Fumarate hydratase class I, aerobic (fumA) in Escherichia coli

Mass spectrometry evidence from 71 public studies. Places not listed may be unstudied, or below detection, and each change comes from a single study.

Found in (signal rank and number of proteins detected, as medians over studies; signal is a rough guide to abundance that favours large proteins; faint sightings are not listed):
cultured cells (Escherichia coli with Escherichia virus T7) [rank 260 of 2700 (1 study)]
cultured cells [rank 270 of 1700 (58 studies, middle half 160 to 390)]
cultured cells (Escherichia coli with Escherichia phage hildybeyeler) [rank 490 of 2400 (1 study)]
biofilm [rank 490 of 2100 (2 studies, 250 to 720)]
adhered cells [rank 450 of 1000 (1 study)]

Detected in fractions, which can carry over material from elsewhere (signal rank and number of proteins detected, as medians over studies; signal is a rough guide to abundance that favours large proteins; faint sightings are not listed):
cultured cells, inclusion bodies [rank 130 of 1100 (1 study)]
cultured cells, insoluble fraction [rank 230 of 1500 (2 studies, 120 to 340)]
cultured cells, membrane vesicles, gradient fraction 11 [rank 330 of 1900 (1 study)]
cultured cells, soluble high molecular weight fraction [rank 330 of 1800 (1 study)]
cultured cells, Tris-soluble fraction [rank 240 of 830 (1 study)]
culture medium (Escherichia phage lambda with Escherichia coli) [rank 380 of 1500 (1 study)]
cultured cells, soluble fraction [rank 520 of 2100 (1 study)]
cultured cells, protein aggregates [rank 650 of 2400 (1 study)]

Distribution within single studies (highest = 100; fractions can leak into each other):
fractions of cultured cells: Tris-soluble fraction 100

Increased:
Escherichia coli MG1655 cells grown in LB | dnaKJ deletion vs wild type | 1.8-fold (n=2)
Escherichia coli MG1655 cells grown in LB | dnaKJ and lon deletion vs wild type | 2-fold (n=2)
Escherichia coli BW25113 cultures carrying the pMW118 vector | ssrA deletion vs wild type, both with pMW118 vector | 1.7-fold (n=3)
uropathogenic Escherichia coli CFT073 cells grown in MOPS glucose minimal medium | aerobic vs anaerobic growth, wild type | 2.8-fold (n=3)
Escherichia coli K-12 MG1655 cells grown in MOPS glucose minimal medium | aerobic vs anaerobic growth, wild type | 8.5-fold (n=3)
Escherichia coli MG1655 cultures grown to mid-log phase | relA spoT double mutant vs wild type | 1.6-fold (n=3)
Escherichia coli K-12 DH5α cells grown in M9LB medium | exponential phase vs lag phase | 1.5-fold (n=3)
Escherichia coli K-12 MG1655 cells grown in Gutnick minimal medium and nitrogen-starved for 24 h | hfq deletion vs wild type | 2.2-fold (n=3)
Escherichia coli BW25113 cells grown anaerobically in LB with nitrate | tusA deletion vs wild type | 1.6-fold (n=3)
Escherichia coli BW25113 cells grown anaerobically in LB with nitrate | mnmA deletion vs wild type | 2.5-fold (n=3)
engineered formatotrophic Escherichia coli K4 strains carrying the mevalonate pathway plasmid | evolved K4Me2 vs K4e parental strain, during mevalonate production | 4-fold (n=4)
engineered formatotrophic Escherichia coli K4 strains | K4M* strain vs K4e parental strain | 1.6-fold (n=3)
engineered formatotrophic Escherichia coli K4 strains | evolved K4Me1 vs K4e parental strain | 2.1-fold (n=3)
engineered formatotrophic Escherichia coli K4 strains | evolved K4Me2 vs K4e parental strain | 3.5-fold (n=3)
Escherichia coli BLR(DE3) cells grown in Luria Bertani broth | stationary phase (22 h) vs exponential phase (3 h) | 1.7-fold (n=5)

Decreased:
uropathogenic Escherichia coli CFT073 cells grown in MOPS glucose minimal medium | fur deletion vs wild type, anaerobic growth | 3.4-fold (n=3)
Escherichia coli K-12 MG1655 cells grown in MOPS glucose minimal medium | fur deletion vs wild type, anaerobic growth | 7.5-fold (n=3)
Escherichia coli K-12 MG1655 cells grown in MOPS glucose minimal medium | fur deletion vs wild type, aerobic growth | 11-fold (n=3)
Escherichia coli K-12 cells growing in LB | 90 min outgrowth vs stationary phase (0 min) | 2.5-fold (n=2)
Escherichia coli K-12 DH5α cells grown in M9LB medium | early stationary phase vs exponential phase | 1.9-fold (n=3)
OOPS interphase (protein-RNA adducts) from UV-cross-linked Escherichia coli K-12 DH5α cells grown in M9LB medium | early stationary phase vs exponential phase | 1.3-fold (n=3)
Escherichia coli ATCC 25922 grown to early stationary phase in Mueller-Hinton broth | nitroxoline-resistant mutant M1 vs wild type | 3.1-fold (n=4)
Escherichia coli ATCC 25922 grown to early stationary phase in Mueller-Hinton broth | nitroxoline-resistant mutant M7 vs wild type | 1.7-fold (n=4)
Escherichia coli ATCC 25922 grown to early stationary phase in Mueller-Hinton broth | nitroxoline-resistant mutant M10 vs wild type | 3.3-fold (n=4)
Escherichia coli K-12 MG1655 cultures | lon E240K suppressor vs rnpA49 parent, both at 30 C | 1.7-fold (n=2)
Escherichia coli K-12 MG1655 cultures | lon E240K suppressor vs rnpA49 parent, both at 40 C | 1.6-fold (n=2)
Escherichia coli BW25113 cells grown anaerobically in LB with nitrate | 2,2'-dipyridyl (iron chelation) vs no chelator, in tusA deletion | 3.1-fold (n=3)

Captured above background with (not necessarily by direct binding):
streptavidin pull-downs from wild-type Escherichia coli cell lysate | Ap4A photoaffinity probe vs control compound con-1 | 3-fold (n=3)
probe-labelled Escherichia coli K-12 cells, avidin pull-down | probe A-PM-P2 50 µM vs DMSO | 2.4-fold (n=4)

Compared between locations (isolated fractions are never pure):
Escherichia coli K-12 MG1655 cells grown in LB to early stationary phase | Tris/Triton X-100-soluble fraction vs Tris-soluble fraction | quantified only in Tris-soluble (n=3)